**NDUFB1 (Complex I-MNLL) in Gallus gallus [A0A1D6UPT6]**

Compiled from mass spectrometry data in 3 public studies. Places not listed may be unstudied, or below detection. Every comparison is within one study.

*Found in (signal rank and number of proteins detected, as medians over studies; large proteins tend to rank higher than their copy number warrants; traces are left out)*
  liver | #640 of 1200 (1 study)
  DT40 cells | #2000 of 6100 (1 study)
  chondrogenic micromass culture | #2400 of 5900 (1 study)

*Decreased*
  chondrogenic micromass cultures from chicken embryonic limb bud chondroprogenitor cells | day 15 vs day 1 of chondrogenic culture | quantified only in Day 1 (n=3)